# PF3D7_0606600 – WD repeat-containing protein, Plasmodium falciparum

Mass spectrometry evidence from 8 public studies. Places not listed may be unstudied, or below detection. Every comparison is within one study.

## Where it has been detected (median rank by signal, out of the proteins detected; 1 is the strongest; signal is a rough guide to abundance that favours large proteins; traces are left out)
* gametocytes | #400 of 4300 (1 study)
* asexual blood stage (Plasmodium falciparum with Homo sapiens) | #1000 of 5900 (1 study)
* cultured cells | #960 of 3800 (2 studies, 930 to 990)
* cultured cells (Plasmodium falciparum with Homo sapiens) | #1400 of 2500 (1 study)
* stage V gametocytes | #1500 of 2300 (1 study)

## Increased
* GID2 knockout vs wild type [Plasmodium falciparum parasites in cultured human red blood cells, whole cell lysate]: 1.5× (n=5)

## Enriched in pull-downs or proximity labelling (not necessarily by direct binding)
* PhIL1-BirA-GFP with biotin vs wild-type 3D7 with biotin [streptavidin pull-downs from Plasmodium falciparum PfPhIL1-BirA-GFP blood-stage parasites vs streptavidin pull-downs from Plasmodium falciparum 3D7 blood-stage parasites]: 2.7× (n=2)
* Md1-TurboID with biotin vs Md1-TurboID without biotin [streptavidin pull-downs from Plasmodium falciparum NF54 gametocytes]: 2.4× (n=3)
* Pfs230-FLAG pull-down vs wild-type (untagged) pull-down [anti-FLAG pull-downs from stage V gametocytes of Plasmodium falciparum NF54/iGP2]: 2.4× (n=3)